## tbk1 (TANK-binding kinase 1), Danio rerio

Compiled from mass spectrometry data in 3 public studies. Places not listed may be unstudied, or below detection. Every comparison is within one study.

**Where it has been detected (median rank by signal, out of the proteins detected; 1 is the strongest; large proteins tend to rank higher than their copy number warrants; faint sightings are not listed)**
- ventricle | rank 2000 of 5000 (1 study)
- atrium | rank 2100 of 5300 (1 study)
- larval trunk | rank 3100 of 6800 (1 study)
- PAC2 cells | rank 4200 of 6400 (1 study)